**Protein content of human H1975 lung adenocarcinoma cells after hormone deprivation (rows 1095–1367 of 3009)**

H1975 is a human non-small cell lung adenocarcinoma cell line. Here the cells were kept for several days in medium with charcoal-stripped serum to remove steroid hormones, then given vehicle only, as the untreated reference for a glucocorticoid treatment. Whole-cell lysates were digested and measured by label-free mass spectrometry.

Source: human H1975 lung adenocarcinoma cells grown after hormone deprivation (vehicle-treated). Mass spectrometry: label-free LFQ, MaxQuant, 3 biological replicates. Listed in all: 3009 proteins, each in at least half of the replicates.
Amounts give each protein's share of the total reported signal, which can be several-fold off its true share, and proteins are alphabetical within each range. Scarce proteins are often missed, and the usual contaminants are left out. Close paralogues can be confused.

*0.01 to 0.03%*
symbol	description
ABCE1	ATP-binding cassette sub-family E member 1
ABCF2	ATP-binding cassette sub-family F member 2
ACAA1	3-ketoacyl-CoA thiolase, peroxisomal
ACAT2	Acetyl-CoA acetyltransferase, cytosolic
ADGRE5	Adhesion G protein-coupled receptor E5
ADH5	Alcohol dehydrogenase class-3
ADI1	Acireductone dioxygenase
AGK	Acylglycerol kinase, mitochondrial
ANLN	Anillin
ANXA4	Annexin A4
AP1B1	AP-1 complex subunit beta-1
AP1M1	AP-1 complex subunit mu-1
AP2M1	AP-2 complex subunit mu
API5	Apoptosis inhibitor 5
ARHGAP1	Rho GTPase-activating protein 1
ASNS	Asparagine synthetase [glutamine-hydrolyzing]
ATAD3A	ATPase family AAA domain-containing protein 3A
ATP5MK	ATP synthase F(0) complex subunit k, mitochondrial
ATP6V1A	V-type proton ATPase catalytic subunit A
ATP6V1B2	V-type proton ATPase subunit B, brain isoform
ATP6V1G1	V-type proton ATPase subunit G 1
BRIX1	Ribosome biogenesis protein BRX1 homolog
BTF3L4	Transcription factor BTF3 homolog 4
BZW1	eIF5-mimic protein 2
CAPN1	Calpain-1 catalytic subunit
CARM1	Histone-arginine methyltransferase CARM1
CAT	Catalase
CCAR2	Cell cycle and apoptosis regulator protein 2
CCDC47	PAT complex subunit CCDC47
CCDC86	Coiled-coil domain-containing protein 86
CD276	CD276 antigen
CD74	HLA class II histocompatibility antigen gamma chain
CDA	Cytidine deaminase
CEP170	Centrosomal protein of 170 kDa
CHP1	Calcineurin B homologous protein 1
CIAO2B	Cytosolic iron-sulfur assembly component 2B
CKMT1A	Creatine kinase U-type, mitochondrial
CLMN	Calmin
CLUH	Clustered mitochondria protein homolog
CMSS1	Protein CMSS1
COPA	Coatomer subunit alpha
COPE	Coatomer subunit epsilon
CPNE1	Copine-1
CSDE1	Cold shock domain-containing protein E1
CTBP1	C-terminal-binding protein 1
CTBP2	C-terminal-binding protein 2
CTSZ	Cathepsin Z
CWC15	Spliceosome-associated protein CWC15 homolog
CYB5A	Cytochrome b5
CYC1	Cytochrome c1, heme protein, mitochondrial
CZIB	CXXC motif containing zinc binding protein
DCTPP1	dCTP pyrophosphatase 1
DDB1	DNA damage-binding protein 1
DDX18	ATP-dependent RNA helicase DDX18
DDX24	ATP-dependent RNA helicase DDX24
DFFA	DNA fragmentation factor subunit alpha
DHX15	ATP-dependent RNA helicase DHX15
DLAT	Dihydrolipoyllysine-residue acetyltransferase component of pyruvate dehydrogenase complex, mitochondrial
DNAJB1	DnaJ homolog subfamily B member 1
DNAJC7	DnaJ homolog subfamily C member 7
DNMT1	DNA (cytosine-5)-methyltransferase 1
DNPH1	5-hydroxymethyl-dUMP N-hydrolase
DYNLT1	Dynein light chain Tctex-type 1
EBNA1BP2	Probable rRNA-processing protein EBP2
ECI1	Enoyl-CoA delta isomerase 1, mitochondrial
EDC4	Enhancer of mRNA-decapping protein 4
EEF1E1	Eukaryotic translation elongation factor 1 epsilon-1
EGFR	Epidermal growth factor receptor
EIF3H	Eukaryotic translation initiation factor 3 subunit H
ELAC2	Zinc phosphodiesterase ELAC protein 2
EPHX1	Epoxide hydrolase 1
ERLIN2	Erlin-2
ETF1	Eukaryotic peptide chain release factor subunit 1
EVPL	Envoplakin
FADD	FAS-associated death domain protein
FAHD1	Oxaloacetate tautomerase FAHD1, mitochondrial
FAM120A	Constitutive coactivator of PPAR-gamma-like protein 1
FAM136A	Protein FAM136A
FARSB	Phenylalanine--tRNA ligase beta subunit
FDPS	Farnesyl pyrophosphate synthase
FIP1L1	Pre-mRNA 3'-end-processing factor FIP1
FKBP10	Peptidyl-prolyl cis-trans isomerase FKBP10
FKBP9	Peptidyl-prolyl cis-trans isomerase FKBP9
FLII	Protein flightless-1 homolog
FOXK1	Forkhead box protein K1
FXR2	RNA-binding protein FXR2
GALNT2	Polypeptide N-acetylgalactosaminyltransferase 2
GET3	ATPase GET3
GFM1	Elongation factor G, mitochondrial
GLG1	Golgi apparatus protein 1
GNA11	Guanine nucleotide-binding protein subunit alpha-11
GNPNAT1	Glucosamine 6-phosphate N-acetyltransferase
GOLGB1	Golgin subfamily B member 1
GON7	EKC/KEOPS complex subunit GON7
GPC1	Glypican-1
GPD2	Glycerol-3-phosphate dehydrogenase, mitochondrial
GSS	Glutathione synthetase
H3-3A	Histone H3.3
HADH	Hydroxyacyl-coenzyme A dehydrogenase, mitochondrial
HDAC2	Histone deacetylase 2
HMGB3	High mobility group protein B3
HSD17B4	Peroxisomal multifunctional enzyme type 2
HTATIP2	Protein HTATIP2
IARS2	Isoleucine--tRNA ligase, mitochondrial
IDH3B	Isocitrate dehydrogenase [NAD] subunit beta, mitochondrial
IFI16	Gamma-interferon-inducible protein 16
IRF2BP2	Interferon regulatory factor 2-binding protein 2
JPT2	Jupiter microtubule associated homolog 2
JUNB	Transcription factor JunB
KLC1	Kinesin light chain 1
KPNA3	Importin subunit alpha-4
LAD1	Ladinin-1
LAP3	Cytosol aminopeptidase
LARP4	La-related protein 4
LARS1	Leucine--tRNA ligase, cytoplasmic
LSM3	U6 snRNA-associated Sm-like protein LSm3
LTA4H	Leukotriene A-4 hydrolase
LUC7L3	Luc7-like protein 3
MALSU1	Mitochondrial assembly of ribosomal large subunit protein 1
MAP2K2	Dual specificity mitogen-activated protein kinase kinase 2
MAVS	Mitochondrial antiviral-signaling protein
MBNL1/MBNL2	Muscleblind-like protein 1
MCFD2	Multiple coagulation factor deficiency protein 2
ME2	NAD-dependent malic enzyme, mitochondrial
MEMO1	Protein MEMO1
MFAP1	Microfibrillar-associated protein 1
MGST1	Microsomal glutathione S-transferase 1
MKI67	Proliferation marker protein Ki-67
MPHOSPH10	U3 small nucleolar ribonucleoprotein protein MPP10
MRPL11	Large ribosomal subunit protein uL11m
MRPL50	Large ribosomal subunit protein mL50
MRTO4	mRNA turnover protein 4 homolog
MYDGF	Myeloid-derived growth factor
MYG1	MYG1 exonuclease
MYO1C	Unconventional myosin-Ic
NCAPH	Condensin complex subunit 2
NDRG1	Protein NDRG1
NDUFAF2	NADH dehydrogenase [ubiquinone] 1 alpha subcomplex assembly factor 2
NDUFS1	NADH-ubiquinone oxidoreductase 75 kDa subunit, mitochondrial
NDUFV1	NADH dehydrogenase [ubiquinone] flavoprotein 1, mitochondrial
NENF	Neudesin
NIBAN2	Protein Niban 2
NMT1	Glycylpeptide N-tetradecanoyltransferase 1
NOMO2/NOMO3	BOS complex subunit NOMO2
NSDHL	Sterol-4-alpha-carboxylate 3-dehydrogenase, decarboxylating
NUBP2	Cytosolic Fe-S cluster assembly factor NUBP2
NUCB1	Nucleobindin-1
NUCB2	Nucleobindin-2
NUP155	Nuclear pore complex protein Nup155
NUP98	Nuclear pore complex protein Nup98-Nup96
OGDH	2-oxoglutarate dehydrogenase complex component E1
P4HA1	Prolyl 4-hydroxylase subunit alpha-1
PACSIN2	Protein kinase C and casein kinase substrate in neurons protein 2
PAFAH1B1	Platelet-activating factor acetylhydrolase IB subunit beta
PALLD	Palladin
PAPSS2	Bifunctional 3'-phosphoadenosine 5'-phosphosulfate synthase 2
PAWR	PRKC apoptosis WT1 regulator protein
PC	Pyruvate carboxylase, mitochondrial
PCYT1A	Choline-phosphate cytidylyltransferase A
PDCD6	Programmed cell death protein 6
PDS5A	Sister chromatid cohesion protein PDS5 homolog A
PFKL	ATP-dependent 6-phosphofructokinase, liver type
PGD	6-phosphogluconate dehydrogenase, decarboxylating
PGM2	Phosphopentomutase
PICALM	Phosphatidylinositol-binding clathrin assembly protein
PIN1	Peptidyl-prolyl cis-trans isomerase NIMA-interacting 1
PIP4K2C	Phosphatidylinositol 5-phosphate 4-kinase type-2 gamma
PKP3	Plakophilin-3
PMPCB	Mitochondrial-processing peptidase subunit beta
PNN	Pinin
PNPO	Pyridoxine-5'-phosphate oxidase
PON2	Serum paraoxonase/arylesterase 2
POP1	Ribonucleases P/MRP protein subunit POP1
PPA2	Inorganic pyrophosphatase 2, mitochondrial
PPID	Peptidyl-prolyl cis-trans isomerase D
PPL	Periplakin
PPP4R2	Serine/threonine-protein phosphatase 4 regulatory subunit 2
PPP6R3	Serine/threonine-protein phosphatase 6 regulatory subunit 3
PRKAR1A	cAMP-dependent protein kinase type I-alpha regulatory subunit
PRKAR2A	cAMP-dependent protein kinase type II-alpha regulatory subunit
PRPF31	U4/U6 small nuclear ribonucleoprotein Prp31
PRPF8	Pre-mRNA-processing-splicing factor 8
PSMA2	Proteasome subunit alpha type-2
PSMA4	Proteasome subunit alpha type-4
PSMB3	Proteasome subunit beta type-3
PSMD9	26S proteasome non-ATPase regulatory subunit 9
PSMF1	Proteasome inhibitor PI31 subunit
PURB	Transcriptional regulator protein Pur-beta
PWP1	Periodic tryptophan protein 1 homolog
PYCR1	Pyrroline-5-carboxylate reductase 1, mitochondrial
RAB1A	Ras-related protein Rab-1A
RAP2B	Ras-related protein Rap-2b
RAVER1	Ribonucleoprotein PTB-binding 1
RBM39	RNA-binding protein 39
RBMS1	RNA-binding motif, single-stranded-interacting protein 1
RCN2	Reticulocalbin-2
RDH11	Retinol dehydrogenase 11
REEP5	Receptor expression-enhancing protein 5
RFC5	Replication factor C subunit 5
RMDN1	Regulator of microtubule dynamics protein 1
RPA2	Replication protein A 32 kDa subunit
RPA3	Replication protein A 14 kDa subunit
RPL37A	Large ribosomal subunit protein eL43
RPS29	Small ribosomal subunit protein uS14
RRP9	U3 small nucleolar RNA-interacting protein 2
RRS1	Ribosome biogenesis regulatory protein homolog
SAP18	Histone deacetylase complex subunit SAP18
SART1	U4/U6.U5 tri-snRNP-associated protein 1
SCAMP3	Secretory carrier-associated membrane protein 3
SCRN1	Secernin-1
SDC4	Syndecan-4
SDHB	Succinate dehydrogenase [ubiquinone] iron-sulfur subunit, mitochondrial
SEC23B	Protein transport protein Sec23B
SEC61G	Protein transport protein Sec61 subunit gamma
SEPTIN11	Septin-11
SERPINB6	Serpin B6
SFXN1	Sideroflexin-1
SLC16A1	Monocarboxylate transporter 1
SLC16A3	Monocarboxylate transporter 4
SLC2A1	Solute carrier family 2, facilitated glucose transporter member 1
SMC1A	Structural maintenance of chromosomes protein 1A
SMU1	WD40 repeat-containing protein SMU1
SOAT1	Sterol O-acyltransferase 1
SON	Protein SON
SORD	Sorbitol dehydrogenase
SPR	Sepiapterin reductase
SRM	Spermidine synthase
SRP54	Signal recognition particle subunit SRP54
SRP72	Signal recognition particle subunit SRP72
SRRM1	Serine/arginine repetitive matrix protein 1
SRSF11	Serine/arginine-rich splicing factor 11
STAU1	Double-stranded RNA-binding protein Staufen homolog 1
STX4	Syntaxin-4
SUCLG2	Succinate--CoA ligase [GDP-forming] subunit beta, mitochondrial
SURF4	Surfeit locus protein 4
SYAP1	Synapse-associated protein 1
TACSTD2	Tumor-associated calcium signal transducer 2
TAX1BP3	Tax1-binding protein 3
TBL1XR1	F-box-like/WD repeat-containing protein TBL1XR1
TIAL1	Nucleolysin TIAR
TIMM10	Mitochondrial import inner membrane translocase subunit Tim10
TIMM8B	Mitochondrial import inner membrane translocase subunit Tim8 B
TM9SF3	Transmembrane 9 superfamily member 3
TMCO1	Calcium load-activated calcium channel
TMED7	Transmembrane emp24 domain-containing protein 7
TNPO3	Transportin-3
TOMM7	Mitochondrial import receptor subunit TOM7 homolog
TRMT1	tRNA (guanine(26)-N(2))-dimethyltransferase
TXNL1	Thioredoxin-like protein 1
UBA6	Ubiquitin-like modifier-activating enzyme 6
UBE2C	Ubiquitin-conjugating enzyme E2 C
UBE2V2	Ubiquitin-conjugating enzyme E2 variant 2
UBQLN4	Ubiquilin-4
UBXN1	UBX domain-containing protein 1
UFM1	Ubiquitin-fold modifier 1
UMPS	Uridine 5'-monophosphate synthase
UQCRB	Cytochrome b-c1 complex subunit 7
UQCRFS1/UQCRFS1P1	Cytochrome b-c1 complex subunit Rieske, mitochondrial
UQCRH	Cytochrome b-c1 complex subunit 6, mitochondrial
USO1	General vesicular transport factor p115
USP7	Ubiquitin carboxyl-terminal hydrolase 7
VBP1	Prefoldin subunit 3
VTI1B	Vesicle transport through interaction with t-SNAREs homolog 1B
WDR3	WD repeat-containing protein 3
WDR43	WD repeat-containing protein 43
XRN2	5'-3' exoribonuclease 2
YBX3	Y-box-binding protein 3
ZC3H14	Zinc finger CCCH domain-containing protein 14
ZC3H15	Zinc finger CCCH domain-containing protein 15
ZC3H18	Zinc finger CCCH domain-containing protein 18
ZC3H4	Zinc finger CCCH domain-containing protein 4
ZC3HAV1	Zinc finger CCCH-type antiviral protein 1
ZNRD2	Protein ZNRD2